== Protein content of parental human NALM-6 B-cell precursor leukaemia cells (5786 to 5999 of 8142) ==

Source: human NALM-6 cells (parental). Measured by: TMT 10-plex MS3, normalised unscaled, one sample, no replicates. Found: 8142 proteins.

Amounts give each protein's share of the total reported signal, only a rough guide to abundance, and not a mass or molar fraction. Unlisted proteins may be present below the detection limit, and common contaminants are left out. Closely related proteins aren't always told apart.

{"rank": 5786, "gene name": "VPS54", "name": "Vacuolar protein sorting-associated protein 54", "abundance (ppm)": 21}
{"rank": 5787, "gene name": "COMMD5", "name": "COMM domain-containing protein 5", "abundance (ppm)": 21}
{"rank": 5788, "gene name": "RP9", "name": "Retinitis pigmentosa 9 protein", "abundance (ppm)": 21}
{"rank": 5789, "gene name": "PHF1", "name": "PHD finger protein 1", "abundance (ppm)": 21}
{"rank": 5790, "gene name": "PPP1R11", "name": "E3 ubiquitin-protein ligase PPP1R11", "abundance (ppm)": 21}
{"rank": 5791, "gene name": "PHF12", "name": "PHD finger protein 12", "abundance (ppm)": 21}
{"rank": 5792, "gene name": "MAML3", "name": "Mastermind-like protein 3", "abundance (ppm)": 21}
{"rank": 5793, "gene name": "REEP6", "name": "Receptor expression-enhancing protein 6", "abundance (ppm)": 21}
{"rank": 5794, "gene name": "ZKSCAN5", "name": "Zinc finger protein with KRAB and SCAN domains 5", "abundance (ppm)": 21}
{"rank": 5795, "gene name": "ING4", "name": "Inhibitor of growth protein 4", "abundance (ppm)": 21}
{"rank": 5796, "gene name": "SEC11C", "name": "Signal peptidase complex catalytic subunit SEC11C", "abundance (ppm)": 21}
{"rank": 5797, "gene name": "PDLIM4", "name": "PDZ and LIM domain protein 4", "abundance (ppm)": 21}
{"rank": 5798, "gene name": "PRR11", "name": "Proline-rich protein 11", "abundance (ppm)": 21}
{"rank": 5799, "gene name": "FBXO4", "name": "F-box only protein 4", "abundance (ppm)": 21}
{"rank": 5800, "gene name": "AL021546.1", "name": "", "abundance (ppm)": 21}
{"rank": 5801, "gene name": "TMEM120A", "name": "Transmembrane protein 120A", "abundance (ppm)": 21}
{"rank": 5802, "gene name": "B4GALT1", "name": "Beta-1,4-galactosyltransferase 1", "abundance (ppm)": 21}
{"rank": 5803, "gene name": "MPZL1", "name": "Myelin protein zero-like protein 1", "abundance (ppm)": 21}
{"rank": 5804, "gene name": "FAM49A", "name": "family with sequence similarity 49 member A", "abundance (ppm)": 21}
{"rank": 5805, "gene name": "FAM206A", "name": "family with sequence similarity 206 member A", "abundance (ppm)": 21}
{"rank": 5806, "gene name": "ACAD10", "name": "Acyl-CoA dehydrogenase family member 10", "abundance (ppm)": 21}
{"rank": 5807, "gene name": "CLK2", "name": "Dual specificity protein kinase CLK2", "abundance (ppm)": 21}
{"rank": 5808, "gene name": "AUH", "name": "Methylglutaconyl-CoA hydratase, mitochondrial", "abundance (ppm)": 21}
{"rank": 5809, "gene name": "TUBB2A", "name": "Tubulin beta-2A chain", "abundance (ppm)": 21}
{"rank": 5810, "gene name": "B3GLCT", "name": "Beta-1,3-glucosyltransferase", "abundance (ppm)": 21}
{"rank": 5811, "gene name": "GKAP1", "name": "G kinase-anchoring protein 1", "abundance (ppm)": 21}
{"rank": 5812, "gene name": "SCMH1", "name": "Polycomb protein SCMH1", "abundance (ppm)": 21}
{"rank": 5813, "gene name": "SLC30A9", "name": "Proton-coupled zinc antiporter SLC30A9, mitochondrial", "abundance (ppm)": 21}
{"rank": 5814, "gene name": "TOR4A", "name": "Torsin-4A", "abundance (ppm)": 21}
{"rank": 5815, "gene name": "GAB3", "name": "GRB2-associated-binding protein 3", "abundance (ppm)": 21}
{"rank": 5816, "gene name": "AP4M1", "name": "AP-4 complex subunit mu-1", "abundance (ppm)": 21}
{"rank": 5817, "gene name": "LSM11", "name": "U7 snRNA-associated Sm-like protein LSm11", "abundance (ppm)": 21}
{"rank": 5818, "gene name": "MPP5", "name": "membrane palmitoylated protein 5", "abundance (ppm)": 21}
{"rank": 5819, "gene name": "MAST2", "name": "Microtubule-associated serine/threonine-protein kinase 2", "abundance (ppm)": 21}
{"rank": 5820, "gene name": "PCGF6", "name": "Polycomb group RING finger protein 6", "abundance (ppm)": 21}
{"rank": 5821, "gene name": "NDUFB4", "name": "NADH dehydrogenase [ubiquinone] 1 beta subcomplex subunit 4", "abundance (ppm)": 21}
{"rank": 5822, "gene name": "HSCB", "name": "Iron-sulfur cluster co-chaperone protein HscB", "abundance (ppm)": 20}
{"rank": 5823, "gene name": "FAS", "name": "Tumor necrosis factor receptor superfamily member 6", "abundance (ppm)": 20}
{"rank": 5824, "gene name": "MED11", "name": "Mediator of RNA polymerase II transcription subunit 11", "abundance (ppm)": 20}
{"rank": 5825, "gene name": "TSEN15", "name": "tRNA-splicing endonuclease subunit Sen15", "abundance (ppm)": 20}
{"rank": 5826, "gene name": "SLC30A5", "name": "Proton-coupled zinc antiporter SLC30A5", "abundance (ppm)": 20}
{"rank": 5827, "gene name": "PIGU", "name": "GPI-anchor transamidase component PIGU", "abundance (ppm)": 20}
{"rank": 5828, "gene name": "RIC8B", "name": "Chaperone Ric-8B", "abundance (ppm)": 20}
{"rank": 5829, "gene name": "DCAF5", "name": "DDB1- and CUL4-associated factor 5", "abundance (ppm)": 20}
{"rank": 5830, "gene name": "SFMBT2", "name": "Scm-like with four MBT domains protein 2", "abundance (ppm)": 20}
{"rank": 5831, "gene name": "MEX3A", "name": "RNA-binding protein MEX3A", "abundance (ppm)": 20}
{"rank": 5832, "gene name": "FRMD4B", "name": "FERM domain-containing protein 4B", "abundance (ppm)": 20}
{"rank": 5833, "gene name": "TTC21B", "name": "Tetratricopeptide repeat protein 21B", "abundance (ppm)": 20}
{"rank": 5834, "gene name": "SCNM1", "name": "Sodium channel modifier 1", "abundance (ppm)": 20}
{"rank": 5835, "gene name": "NOTCH2", "name": "Neurogenic locus notch homolog protein 2", "abundance (ppm)": 20}
{"rank": 5836, "gene name": "KCTD3", "name": "BTB/POZ domain-containing protein KCTD3", "abundance (ppm)": 20}
{"rank": 5837, "gene name": "SFT2D2", "name": "Vesicle transport protein SFT2B", "abundance (ppm)": 20}
{"rank": 5838, "gene name": "SLC43A1", "name": "Large neutral amino acids transporter small subunit 3", "abundance (ppm)": 20}
{"rank": 5839, "gene name": "DNAJC12", "name": "DnaJ homolog subfamily C member 12", "abundance (ppm)": 20}
{"rank": 5840, "gene name": "TANC2", "name": "Protein TANC2", "abundance (ppm)": 20}
{"rank": 5841, "gene name": "SPRYD3", "name": "SPRY domain-containing protein 3", "abundance (ppm)": 20}
{"rank": 5842, "gene name": "AGA", "name": "N(4)-(beta-N-acetylglucosaminyl)-L-asparaginase", "abundance (ppm)": 20}
{"rank": 5843, "gene name": "CEP95", "name": "Centrosomal protein of 95 kDa", "abundance (ppm)": 20}
{"rank": 5844, "gene name": "CMPK2", "name": "UMP-CMP kinase 2, mitochondrial", "abundance (ppm)": 20}
{"rank": 5845, "gene name": "IFI30", "name": "Gamma-interferon-inducible lysosomal thiol reductase", "abundance (ppm)": 20}
{"rank": 5846, "gene name": "VPS13B", "name": "Intermembrane lipid transfer protein VPS13B", "abundance (ppm)": 20}
{"rank": 5847, "gene name": "ADAT1", "name": "tRNA-specific adenosine deaminase 1", "abundance (ppm)": 20}
{"rank": 5848, "gene name": "KCTD15", "name": "BTB/POZ domain-containing protein KCTD15", "abundance (ppm)": 20}
{"rank": 5849, "gene name": "TAF11", "name": "Transcription initiation factor TFIID subunit 11", "abundance (ppm)": 20}
{"rank": 5850, "gene name": "PDZD11", "name": "PDZ domain-containing protein 11", "abundance (ppm)": 20}
{"rank": 5851, "gene name": "ZNF593", "name": "Zinc finger protein 593", "abundance (ppm)": 20}
{"rank": 5852, "gene name": "ITPK1", "name": "Inositol-tetrakisphosphate 1-kinase", "abundance (ppm)": 20}
{"rank": 5853, "gene name": "SIAE", "name": "Sialate O-acetylesterase", "abundance (ppm)": 20}
{"rank": 5854, "gene name": "APLP2", "name": "Amyloid beta precursor like protein 2", "abundance (ppm)": 20}
{"rank": 5855, "gene name": "C10orf88", "name": "chromosome 10 open reading frame 88", "abundance (ppm)": 20}
{"rank": 5856, "gene name": "NT5C3B", "name": "7-methylguanosine phosphate-specific 5'-nucleotidase", "abundance (ppm)": 20}
{"rank": 5857, "gene name": "CCDC61", "name": "Centrosomal protein CCDC61", "abundance (ppm)": 20}
{"rank": 5858, "gene name": "RAB39B", "name": "Ras-related protein Rab-39B", "abundance (ppm)": 20}
{"rank": 5859, "gene name": "PRKAR1B", "name": "cAMP-dependent protein kinase type I-beta regulatory subunit", "abundance (ppm)": 20}
{"rank": 5860, "gene name": "TMEM97", "name": "Sigma intracellular receptor 2", "abundance (ppm)": 20}
{"rank": 5861, "gene name": "ARL14EP", "name": "ARL14 effector protein", "abundance (ppm)": 20}
{"rank": 5862, "gene name": "MRPL55", "name": "Large ribosomal subunit protein mL55", "abundance (ppm)": 20}
{"rank": 5863, "gene name": "CCDC71L", "name": "Coiled-coil domain-containing protein 71L", "abundance (ppm)": 20}
{"rank": 5864, "gene name": "GDE1", "name": "Glycerophosphodiester phosphodiesterase 1", "abundance (ppm)": 20}
{"rank": 5865, "gene name": "FANCG", "name": "Fanconi anemia group G protein", "abundance (ppm)": 20}
{"rank": 5866, "gene name": "C2CD2L", "name": "Phospholipid transfer protein C2CD2L", "abundance (ppm)": 20}
{"rank": 5867, "gene name": "ZFAND2B", "name": "AN1-type zinc finger protein 2B", "abundance (ppm)": 20}
{"rank": 5868, "gene name": "SLC7A6", "name": "Y+L amino acid transporter 2", "abundance (ppm)": 20}
{"rank": 5869, "gene name": "PIP4K2C", "name": "Phosphatidylinositol 5-phosphate 4-kinase type-2 gamma", "abundance (ppm)": 20}
{"rank": 5870, "gene name": "ZRSR2", "name": "U2 small nuclear ribonucleoprotein auxiliary factor 35 kDa subunit-related protein 2", "abundance (ppm)": 20}
{"rank": 5871, "gene name": "DDX60", "name": "Probable ATP-dependent RNA helicase DDX60", "abundance (ppm)": 20}
{"rank": 5872, "gene name": "STARD3NL", "name": "STARD3 N-terminal-like protein", "abundance (ppm)": 20}
{"rank": 5873, "gene name": "DFFB", "name": "DNA fragmentation factor subunit beta", "abundance (ppm)": 20}
{"rank": 5874, "gene name": "BLOC1S3", "name": "Biogenesis of lysosome-related organelles complex 1 subunit 3", "abundance (ppm)": 20}
{"rank": 5875, "gene name": "ZDHHC6", "name": "Palmitoyltransferase ZDHHC6", "abundance (ppm)": 20}
{"rank": 5876, "gene name": "CBX1", "name": "Chromobox protein homolog 1", "abundance (ppm)": 20}
{"rank": 5877, "gene name": "CDC34", "name": "Ubiquitin-conjugating enzyme E2 R1", "abundance (ppm)": 20}
{"rank": 5878, "gene name": "MRM2", "name": "rRNA methyltransferase 2, mitochondrial", "abundance (ppm)": 20}
{"rank": 5879, "gene name": "TIMM29", "name": "Mitochondrial import inner membrane translocase subunit Tim29", "abundance (ppm)": 20}
{"rank": 5880, "gene name": "ZBTB24", "name": "Zinc finger and BTB domain-containing protein 24", "abundance (ppm)": 20}
{"rank": 5881, "gene name": "DPAGT1", "name": "UDP-N-acetylglucosamine--dolichyl-phosphate N-acetylglucosaminephosphotransferase", "abundance (ppm)": 20}
{"rank": 5882, "gene name": "MTG2", "name": "Mitochondrial ribosome-associated GTPase 2", "abundance (ppm)": 20}
{"rank": 5883, "gene name": "NDUFAF6", "name": "NADH dehydrogenase (ubiquinone) complex I, assembly factor 6", "abundance (ppm)": 20}
{"rank": 5884, "gene name": "BOLA3", "name": "BolA-like protein 3", "abundance (ppm)": 20}
{"rank": 5885, "gene name": "ZNF184", "name": "Zinc finger protein 184", "abundance (ppm)": 20}
{"rank": 5886, "gene name": "HDHD3", "name": "Haloacid dehalogenase-like hydrolase domain-containing protein 3", "abundance (ppm)": 20}
{"rank": 5887, "gene name": "UNC119B", "name": "Protein unc-119 homolog B", "abundance (ppm)": 20}
{"rank": 5888, "gene name": "ATXN7L3B", "name": "Ataxin-7-like protein 3B", "abundance (ppm)": 20}
{"rank": 5889, "gene name": "POLR2L", "name": "DNA-directed RNA polymerases I, II, and III subunit RPABC5", "abundance (ppm)": 20}
{"rank": 5890, "gene name": "KIAA0930", "name": "Uncharacterized protein KIAA0930", "abundance (ppm)": 20}
{"rank": 5891, "gene name": "KMT5A", "name": "N-lysine methyltransferase KMT5A", "abundance (ppm)": 20}
{"rank": 5892, "gene name": "CCDC130", "name": "coiled-coil domain containing 130", "abundance (ppm)": 20}
{"rank": 5893, "gene name": "FAM172A", "name": "family with sequence similarity 172 member A", "abundance (ppm)": 20}
{"rank": 5894, "gene name": "TECPR1", "name": "Tectonin beta-propeller repeat-containing protein 1", "abundance (ppm)": 20}
{"rank": 5895, "gene name": "LPCAT2", "name": "Lysophosphatidylcholine acyltransferase 2", "abundance (ppm)": 20}
{"rank": 5896, "gene name": "KMT5C", "name": "Histone-lysine N-methyltransferase KMT5C", "abundance (ppm)": 20}
{"rank": 5897, "gene name": "EEF1AKMT1", "name": "EEF1A lysine methyltransferase 1", "abundance (ppm)": 20}
{"rank": 5898, "gene name": "CRIPT", "name": "Cysteine-rich PDZ-binding protein", "abundance (ppm)": 20}
{"rank": 5899, "gene name": "PCGF1", "name": "Polycomb group RING finger protein 1", "abundance (ppm)": 20}
{"rank": 5900, "gene name": "TMEM161A", "name": "Transmembrane protein 161A", "abundance (ppm)": 20}
{"rank": 5901, "gene name": "TRDMT1", "name": "tRNA (cytosine(38)-C(5))-methyltransferase", "abundance (ppm)": 20}
{"rank": 5902, "gene name": "TBC1D10C", "name": "Carabin", "abundance (ppm)": 20}
{"rank": 5903, "gene name": "USP6NL", "name": "USP6 N-terminal-like protein", "abundance (ppm)": 20}
{"rank": 5904, "gene name": "PANK1", "name": "Pantothenate kinase 1", "abundance (ppm)": 20}
{"rank": 5905, "gene name": "SENP2", "name": "Sentrin-specific protease 2", "abundance (ppm)": 20}
{"rank": 5906, "gene name": "FKBP9", "name": "Peptidyl-prolyl cis-trans isomerase FKBP9", "abundance (ppm)": 20}
{"rank": 5907, "gene name": "ZNRF2", "name": "E3 ubiquitin-protein ligase ZNRF2", "abundance (ppm)": 20}
{"rank": 5908, "gene name": "FAM133B", "name": "Protein FAM133B", "abundance (ppm)": 19}
{"rank": 5909, "gene name": "STRIP2", "name": "Striatin-interacting protein 2", "abundance (ppm)": 19}
{"rank": 5910, "gene name": "ZNF654", "name": "Zinc finger protein 654", "abundance (ppm)": 19}
{"rank": 5911, "gene name": "NDUFA11", "name": "NADH dehydrogenase [ubiquinone] 1 alpha subcomplex subunit 11", "abundance (ppm)": 19}
{"rank": 5912, "gene name": "SLC25A4", "name": "ADP/ATP translocase 1", "abundance (ppm)": 19}
{"rank": 5913, "gene name": "WDR83", "name": "WD repeat domain-containing protein 83", "abundance (ppm)": 19}
{"rank": 5914, "gene name": "FAAH", "name": "Fatty-acid amide hydrolase 1", "abundance (ppm)": 19}
{"rank": 5915, "gene name": "GZF1", "name": "GDNF-inducible zinc finger protein 1", "abundance (ppm)": 19}
{"rank": 5916, "gene name": "BRF1", "name": "Transcription factor IIIB 90 kDa subunit", "abundance (ppm)": 19}
{"rank": 5917, "gene name": "VPS26C", "name": "Vacuolar protein sorting-associated protein 26C", "abundance (ppm)": 19}
{"rank": 5918, "gene name": "SLC12A9", "name": "Solute carrier family 12 member 9", "abundance (ppm)": 19}
{"rank": 5919, "gene name": "PSMG4", "name": "Proteasome assembly chaperone 4", "abundance (ppm)": 19}
{"rank": 5920, "gene name": "C3orf38", "name": "Uncharacterized protein C3orf38", "abundance (ppm)": 19}
{"rank": 5921, "gene name": "CBR3", "name": "Carbonyl reductase [NADPH] 3", "abundance (ppm)": 19}
{"rank": 5922, "gene name": "QPCTL", "name": "Glutaminyl-peptide cyclotransferase-like protein", "abundance (ppm)": 19}
{"rank": 5923, "gene name": "SLC37A4", "name": "Glucose-6-phosphate exchanger SLC37A4", "abundance (ppm)": 19}
{"rank": 5924, "gene name": "RILPL1", "name": "RILP-like protein 1", "abundance (ppm)": 19}
{"rank": 5925, "gene name": "TRMT13", "name": "tRNA:m(4)X modification enzyme TRM13 homolog", "abundance (ppm)": 19}
{"rank": 5926, "gene name": "RNF185", "name": "E3 ubiquitin-protein ligase RNF185", "abundance (ppm)": 19}
{"rank": 5927, "gene name": "ATP5MPL", "name": "ATP synthase membrane subunit 6.8PL", "abundance (ppm)": 19}
{"rank": 5928, "gene name": "LDLR", "name": "Low-density lipoprotein receptor", "abundance (ppm)": 19}
{"rank": 5929, "gene name": "ZNF587", "name": "Zinc finger protein 587", "abundance (ppm)": 19}
{"rank": 5930, "gene name": "MZT1", "name": "Mitotic-spindle organizing protein 1", "abundance (ppm)": 19}
{"rank": 5931, "gene name": "TRPC4AP", "name": "Short transient receptor potential channel 4-associated protein", "abundance (ppm)": 19}
{"rank": 5932, "gene name": "ECM1", "name": "Extracellular matrix protein 1", "abundance (ppm)": 19}
{"rank": 5933, "gene name": "FAM102B", "name": "family with sequence similarity 102 member B", "abundance (ppm)": 19}
{"rank": 5934, "gene name": "RNF13", "name": "E3 ubiquitin-protein ligase RNF13", "abundance (ppm)": 19}
{"rank": 5935, "gene name": "MAP1LC3B", "name": "Microtubule-associated protein 1 light chain 3 beta", "abundance (ppm)": 19}
{"rank": 5936, "gene name": "KIZ", "name": "Centrosomal protein kizuna", "abundance (ppm)": 19}
{"rank": 5937, "gene name": "BAX", "name": "Apoptosis regulator BAX", "abundance (ppm)": 19}
{"rank": 5938, "gene name": "SFXN4", "name": "Sideroflexin-4", "abundance (ppm)": 19}
{"rank": 5939, "gene name": "ACD", "name": "Adrenocortical dysplasia protein homolog", "abundance (ppm)": 19}
{"rank": 5940, "gene name": "ULBP2", "name": "UL16-binding protein 2", "abundance (ppm)": 19}
{"rank": 5941, "gene name": "NEU1", "name": "Sialidase-1", "abundance (ppm)": 19}
{"rank": 5942, "gene name": "FOXJ2", "name": "Forkhead box protein J2", "abundance (ppm)": 19}
{"rank": 5943, "gene name": "SECISBP2", "name": "Selenocysteine insertion sequence-binding protein 2", "abundance (ppm)": 19}
{"rank": 5944, "gene name": "TOMM40L", "name": "Mitochondrial import receptor subunit TOM40B", "abundance (ppm)": 19}
{"rank": 5945, "gene name": "SAC3D1", "name": "SAC3 domain-containing protein 1", "abundance (ppm)": 19}
{"rank": 5946, "gene name": "POP7", "name": "Ribonuclease P protein subunit p20", "abundance (ppm)": 19}
{"rank": 5947, "gene name": "SFXN5", "name": "Sideroflexin-5", "abundance (ppm)": 19}
{"rank": 5948, "gene name": "KCNQ5", "name": "Potassium voltage-gated channel subfamily KQT member 5", "abundance (ppm)": 19}
{"rank": 5949, "gene name": "FAM83A", "name": "Protein FAM83A", "abundance (ppm)": 19}
{"rank": 5950, "gene name": "TTPAL", "name": "Alpha-tocopherol transfer protein-like", "abundance (ppm)": 19}
{"rank": 5951, "gene name": "TADA2B", "name": "Transcriptional adapter 2-beta", "abundance (ppm)": 19}
{"rank": 5952, "gene name": "EDARADD", "name": "Ectodysplasin-A receptor-associated adapter protein", "abundance (ppm)": 19}
{"rank": 5953, "gene name": "FAM96A", "name": "family with sequence similarity 96 member A", "abundance (ppm)": 19}
{"rank": 5954, "gene name": "MPHOSPH9", "name": "M-phase phosphoprotein 9", "abundance (ppm)": 19}
{"rank": 5955, "gene name": "D2HGDH", "name": "D-2-hydroxyglutarate dehydrogenase, mitochondrial", "abundance (ppm)": 19}
{"rank": 5956, "gene name": "SINHCAF", "name": "SIN3-HDAC complex-associated factor", "abundance (ppm)": 19}
{"rank": 5957, "gene name": "HPS1", "name": "BLOC-3 complex member HPS1", "abundance (ppm)": 19}
{"rank": 5958, "gene name": "KBTBD4", "name": "Kelch repeat and BTB domain-containing protein 4", "abundance (ppm)": 19}
{"rank": 5959, "gene name": "ZNF93", "name": "Zinc finger protein 93", "abundance (ppm)": 19}
{"rank": 5960, "gene name": "THEM4", "name": "Acyl-coenzyme A thioesterase THEM4", "abundance (ppm)": 19}
{"rank": 5961, "gene name": "ZFP36L1", "name": "mRNA decay activator protein ZFP36L1", "abundance (ppm)": 19}
{"rank": 5962, "gene name": "TMEM63A", "name": "Mechanosensitive cation channel TMEM63A", "abundance (ppm)": 19}
{"rank": 5963, "gene name": "RASSF3", "name": "Ras association domain-containing protein 3", "abundance (ppm)": 19}
{"rank": 5964, "gene name": "TSSC4", "name": "U5 small nuclear ribonucleoprotein TSSC4", "abundance (ppm)": 19}
{"rank": 5965, "gene name": "GPR89B", "name": "Golgi pH regulator B", "abundance (ppm)": 19}
{"rank": 5966, "gene name": "FADS3", "name": "Fatty acid desaturase 3", "abundance (ppm)": 19}
{"rank": 5967, "gene name": "FLVCR1", "name": "Choline/ethanolamine transporter FLVCR1", "abundance (ppm)": 19}
{"rank": 5968, "gene name": "GALNT5", "name": "Polypeptide N-acetylgalactosaminyltransferase 5", "abundance (ppm)": 19}
{"rank": 5969, "gene name": "THAP11", "name": "THAP domain-containing protein 11", "abundance (ppm)": 19}
{"rank": 5970, "gene name": "DENND5B", "name": "DENN domain-containing protein 5B", "abundance (ppm)": 19}
{"rank": 5971, "gene name": "PRAG1", "name": "Inactive tyrosine-protein kinase PRAG1", "abundance (ppm)": 19}
{"rank": 5972, "gene name": "SDHAF3", "name": "Succinate dehydrogenase assembly factor 3, mitochondrial", "abundance (ppm)": 19}
{"rank": 5973, "gene name": "EAF1", "name": "ELL-associated factor 1", "abundance (ppm)": 19}
{"rank": 5974, "gene name": "LPIN2", "name": "Phosphatidate phosphatase LPIN2", "abundance (ppm)": 19}
{"rank": 5975, "gene name": "MAPKAP1", "name": "Target of rapamycin complex 2 subunit MAPKAP1", "abundance (ppm)": 19}
{"rank": 5976, "gene name": "GPN2", "name": "GPN-loop GTPase 2", "abundance (ppm)": 19}
{"rank": 5977, "gene name": "SGSM3", "name": "Small G protein signaling modulator 3", "abundance (ppm)": 19}
{"rank": 5978, "gene name": "COA4", "name": "Cytochrome c oxidase assembly factor 4 homolog, mitochondrial", "abundance (ppm)": 19}
{"rank": 5979, "gene name": "PYURF", "name": "Protein preY, mitochondrial", "abundance (ppm)": 19}
{"rank": 5980, "gene name": "SLC25A33", "name": "Solute carrier family 25 member 33", "abundance (ppm)": 19}
{"rank": 5981, "gene name": "VAMP8", "name": "Vesicle-associated membrane protein 8", "abundance (ppm)": 19}
{"rank": 5982, "gene name": "LYRM4", "name": "LYR motif-containing protein 4", "abundance (ppm)": 19}
{"rank": 5983, "gene name": "TNFAIP8", "name": "Tumor necrosis factor alpha-induced protein 8", "abundance (ppm)": 19}
{"rank": 5984, "gene name": "PTPRS", "name": "Receptor-type tyrosine-protein phosphatase S", "abundance (ppm)": 19}
{"rank": 5985, "gene name": "NRIP1", "name": "Nuclear receptor-interacting protein 1", "abundance (ppm)": 19}
{"rank": 5986, "gene name": "C15orf40", "name": "UPF0235 protein C15orf40", "abundance (ppm)": 19}
{"rank": 5987, "gene name": "TATDN3", "name": "Deoxyribonuclease TATDN3", "abundance (ppm)": 19}
{"rank": 5988, "gene name": "SHQ1", "name": "Protein SHQ1 homolog", "abundance (ppm)": 19}
{"rank": 5989, "gene name": "AFG1L", "name": "AFG1-like ATPase", "abundance (ppm)": 19}
{"rank": 5990, "gene name": "GNG12", "name": "Guanine nucleotide-binding protein G(I)/G(S)/G(O) subunit gamma-12", "abundance (ppm)": 19}
{"rank": 5991, "gene name": "ZBTB48", "name": "Zinc finger and BTB domain-containing protein 48", "abundance (ppm)": 18}
{"rank": 5992, "gene name": "GBA2", "name": "Non-lysosomal glucosylceramidase", "abundance (ppm)": 18}
{"rank": 5993, "gene name": "SLC5A3", "name": "Sodium/myo-inositol cotransporter", "abundance (ppm)": 18}
{"rank": 5994, "gene name": "KIAA0586", "name": "Protein TALPID3", "abundance (ppm)": 18}
{"rank": 5995, "gene name": "FAM193A", "name": "Protein FAM193A", "abundance (ppm)": 18}
{"rank": 5996, "gene name": "PEX13", "name": "Peroxisomal membrane protein PEX13", "abundance (ppm)": 18}
{"rank": 5997, "gene name": "CIC", "name": "Protein capicua homolog", "abundance (ppm)": 18}
{"rank": 5998, "gene name": "RHOC", "name": "Rho-related GTP-binding protein RhoC", "abundance (ppm)": 18}
{"rank": 5999, "gene name": "CCNT2", "name": "Cyclin-T2", "abundance (ppm)": 18}